**Mus musculus Gem-associated protein 2 (Gemin2)**

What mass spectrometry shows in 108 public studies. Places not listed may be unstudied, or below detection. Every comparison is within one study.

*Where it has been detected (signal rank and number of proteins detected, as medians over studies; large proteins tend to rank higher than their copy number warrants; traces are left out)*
MIN6 cells | rank 1500 of 8300 (1 study)
morula | rank 1800 of 4300 (2 studies, 1400 to 2200)
pancreatic cancer organoids | rank 2100 of 5100 (1 study)
T cells | rank 2800 of 7400 (1 study)
CD8+ T cells | rank 2900 of 6800 (8 studies, middle half 2700 to 3200)
embryonic stem cells | rank 2700 of 5300 (20 studies, middle half 2300 to 3100)
mIMCD-3 cells | rank 2700 of 5100 (2 studies, 2600 to 2800)
spermatocytes | rank 3200 of 7000 (1 study)
cytotoxic T cells | rank 3200 of 6600 (5 studies, 3000 to 3700)
gastruloids | rank 2900 of 5500 (1 study)
BV-2 cells | rank 3100 of 6200 (3 studies, 1500 to 4400)
CD4+ T cells | rank 3300 of 6700 (4 studies, 3200 to 3500)
pluripotent stem cells | rank 3400 of 7000 (1 study)
B16-F10 cells | rank 3500 of 7400 (1 study)
round spermatids | rank 3200 of 6100 (2 studies, 2800 to 3500)
Neuro-2a cells | rank 3500 of 7200 (2 studies, 3100 to 4000)
spermatogonia | rank 3200 of 5900 (2 studies, 3100 to 3400)
liver-recruited macrophages | rank 2900 of 4600 (1 study)
T-cell blasts | rank 2800 of 4100 (1 study)
MutuDC cells | rank 3400 of 6400 (1 study)
testis | rank 4000 of 8600 (3 studies, 2000 to 5100)
preCFU-E bone marrow progenitors | rank 3000 of 4400 (1 study)
hematopoietic progenitor cells | rank 3600 of 6600 (1 study)
femur | rank 3600 of 6200 (1 study)
ML-1 cells | rank 3800 of 7000 (1 study)
CGR8 cells | rank 3600 of 6000 (1 study)
hepatocytes | rank 3400 of 5300 (2 studies, 2200 to 4500)
hepatoma cells | rank 4300 of 8600 (1 study)
pelvis | rank 3600 of 6100 (1 study)
posterior presomitic mesoderm | rank 4100 of 7800 (1 study)
mast cells | rank 3800 of 6600 (1 study)
NIH-3T3 cells | rank 3900 of 6800 (1 study)
blood progenitor cells | rank 4300 of 8300 (1 study)
lymph node T cells | rank 4000 of 7000 (1 study)
thymus | rank 4300 of 8000 (1 study)
embryo | rank 3600 of 5700 (1 study)
somites | rank 4300 of 7800 (1 study)
anterior presomitic mesoderm | rank 4300 of 7800 (1 study)
Th2 cells | rank 4200 of 7200 (2 studies)
LM3 cells | rank 3800 of 5800 (1 study)
RAW264.7 cells | rank 4000 of 6200 (1 study)
spleen | rank 4800 of 8300 (2 studies, 4500 to 5000)
pancreatic cancer cells | rank 4500 of 7100 (1 study)
ovary | rank 4800 of 7900 (1 study)
liver | rank 4400 of 6600 (2 studies, 2800 to 6100)
pancreas | rank 4900 of 7900 (1 study)
embryonic fibroblasts | rank 5200 of 8500 (4 studies, 4200 to 5800)
IMG microglial cells | rank 5200 of 8100 (1 study)
spinal cord stem cell cultures | rank 5200 of 7700 (1 study)
colon epithelial cells | rank 5200 of 7700 (1 study)

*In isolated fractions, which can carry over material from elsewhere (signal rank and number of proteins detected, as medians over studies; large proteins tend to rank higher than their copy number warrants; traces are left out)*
neocortex, 80S ribosomes | rank 370 of 2200 (1 study)
embryonic stem cells, nucleus | rank 1100 of 4200 (1 study)

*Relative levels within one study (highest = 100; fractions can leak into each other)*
morula 100, blastocyst 36, 8-cell embryo 29
fractions of neural stem cells: cytosol 100, whole 71, nucleus 33

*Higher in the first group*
8-cell embryo vs 4-cell embryo, in mouse oocytes and preimplantation embryos: quantified only in 8-cell (n=3)
LPS + IL-4 stimulation vs naive, in primary B cells from mouse lymph nodes, activated in culture: 3.5× (n=3)
anti-CD40 + IL-4 (40 h) vs naive, in B cells purified from lymph nodes of adult C57BL/6 mice: 1.9× (n=3)
blastocyst vs full-grown oocyte, in blastocysts from C57BL/6J female x PWK/PhJ male mice, cultured in vitro from 8-cell embryos vs full-grown oocytes of C57BL/6J female mice: quantified only in Blastocyst (n=2)
CD3/CD28 stimulation for 48 h vs not stimulated, Foxk1 knockout, in CD8+ T cells from wild-type mice: 1.5× (n=4)
wild-type Citrobacter rodentium infection vs uninfected, in intestinal epithelial cells isolated from the colon of mice: 1.5× (n=2)
morula vs 8-cell embryo, in mouse oocytes and preimplantation embryos: 3.3× (n=3)
Maea conditional knockout vs wild type, in sorted blood reticulocytes of mice: 1.4× (n=3)
Ypel5 conditional knockout vs wild type, in sorted blood reticulocytes of mice: 1.8× (n=3)
Ube2h conditional knockout (Vav1-Cre) vs wild type, in sorted blood reticulocytes of mice: 1.8× (n=3)
Maea conditional knockout (Vav1-Cre) vs wild type, in sorted blood reticulocytes of mice: 1.9× (n=2)

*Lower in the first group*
MYCi361 vs untreated, both activated, in primary B cells from mouse lymph nodes: 1.5× (n=3)
Compound 27 Elovl1 inhibitor (5 days) vs vehicle, in cytoplasmic fraction of bone marrow cells from INR leukemic mice co-cultured with bone marrow endothelial cells: 1.6× (n=3)
C. rodentium-attached vs non-attached cells, wild-type infection at 6 dpi, in EpCAM+ colonic epithelial cells sorted from distal colon of C57BL/6 mice: 1.4× (n=3)
C. rodentium-attached vs non-attached cells, CRM12 infection at 6 dpi, in EpCAM+ colonic epithelial cells sorted from distal colon of C57BL/6 mice: 1.3× (n=3)
CYLD-deficient vs wild-type, day 3 of reprogramming, in mouse embryonic fibroblasts and early iPSC colonies during reprogramming with Yamanaka factors: 2.1× (n=3)
120 h vs 0 h, in mouse embryonic stem cell-derived gastruloids: 1.8× (n=3)
IgE, IL-4 and IL-33 vs untreated, in cultured primary mouse mast cells: 1.7× (n=4)
24 h 2D culture of primary hepatocytes vs whole liver, in primary hepatocytes isolated from liver of adult male C57BL/6NTac mice and 2D-cultured vs liver of adult male C57BL/6NTac mice: 2.4× (n=8)
8 weeks vs 4 weeks of age, in spleen of C57BL/6J mice: quantified only in 4 weeks (n=10)

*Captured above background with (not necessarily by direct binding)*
FUS pull-down vs control pull-down, in affinity pull-downs from cultured mouse cells: 23× (n=4)
FLAG-Eif4a2 isoform 1 pull-down vs empty FLAG vector, in anti-FLAG pull-downs from Eif4a2-knockout mouse embryonic stem cells: quantified only in Eif4a2 iso1 (n=3)
wild-type SFPQ pull-down vs empty vector, in co-immunoprecipitations from mouse N2A cells expressing HA-tagged human SFPQ variants or empty vector: 2.6× (n=4)
BIN1 isoform 1-TurboID vs cytosolic TurboID proximity labeling, in streptavidin pull-downs of TurboID-biotinylated proteins from mouse N2a neuroblastoma cells stably expressing TurboID, labelled with 50 µM biotin for 30 min: 3.9× (n=3)
5' cap ssRNA vs 5' hydroxyl ssRNA, in nucleic acid affinity pull-downs from lysates of mouse RAW 264.7 macrophages: quantified only in ssRNA-CAP (n=4)
5' cap0 ssRNA vs 5' hydroxyl ssRNA, in nucleic acid affinity pull-downs from lysates of mouse RAW 264.7 macrophages: quantified only in ssRNA-CAP0 (n=4)
5' cap1 ssRNA vs 5' hydroxyl ssRNA, in nucleic acid affinity pull-downs from lysates of mouse RAW 264.7 macrophages: quantified only in ssRNA-CAP1 (n=4)
5' cap0 dsRNA vs 5' hydroxyl dsRNA, in nucleic acid affinity pull-downs from lysates of mouse RAW 264.7 macrophages: quantified only in dsRNA-CAP0 (n=4)
anti-PRDM9 antibody IP vs rabbit serum mock IP, in immunoprecipitates from nuclear extracts of mouse testis: quantified only in anti-PRDM9 IP (n=3)

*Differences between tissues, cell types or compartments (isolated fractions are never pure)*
lung vs liver, ZT7, in Mus musculus nuclear extract: 1.8× lower (n=3)
nucleus vs cytosol, in mouse neural stem cells: 3× lower (n=4)